Title: ERG28 (Chromosome 14 open reading frame 1 ortholog) in Bos taurus

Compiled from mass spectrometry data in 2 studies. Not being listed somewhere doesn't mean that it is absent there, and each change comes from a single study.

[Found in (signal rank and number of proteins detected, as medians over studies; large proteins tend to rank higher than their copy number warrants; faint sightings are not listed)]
myoblasts; #1200 of 4800 (1 study)

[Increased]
estrous cycle day 8-12 vs day 5-7 — corpus luteum of German Fleckvieh dairy cows — 2-fold (n=8)
conventional differentiation medium vs undifferentiated myoblasts in myoblast medium — primary bovine myoblast lines derived from skeletal muscle and expanded in culture — 1.5-fold (n=2)